## Putative K(+)-stimulated pyrophosphate-energized sodium pump (hppA), Bacteroides thetaiotaomicron

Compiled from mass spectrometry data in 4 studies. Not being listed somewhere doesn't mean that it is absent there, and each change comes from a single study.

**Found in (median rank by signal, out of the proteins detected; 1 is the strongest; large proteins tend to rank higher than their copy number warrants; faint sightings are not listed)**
- cultured cells — no. 980 of 1800 (2 studies, 800 to 1200)
- cultured cells (Bacteroides thetaiotaomicron with Agathobacter rectalis) — no. 1300 of 2000 (1 study)

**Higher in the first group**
- egg-white protein vs glucose as sole carbon source [Bacteroides thetaiotaomicron VPI-5482 cultures in minimal medium]: quantified only in Egg white (n=3)
- mucin vs glucose as sole carbon source [Bacteroides thetaiotaomicron VPI-5482 cultures in minimal medium]: quantified only in Mucin (n=3)
- soy protein vs glucose as sole carbon source [Bacteroides thetaiotaomicron VPI-5482 cultures in minimal medium]: quantified only in Soy protein (n=3)
- yeast protein vs glucose as sole carbon source [Bacteroides thetaiotaomicron VPI-5482 cultures in minimal medium]: quantified only in Yeast protein (n=3)
- egg-white protein vs yeast protein as sole carbon source [Bacteroides thetaiotaomicron VPI-5482 cultures in minimal medium]: 3.1-fold (n=4)

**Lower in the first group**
- BT1221 (G6PDH) deletion vs wild type [whole cells of Bacteroides thetaiotaomicron VPI-5482]: 2.7-fold (n=6)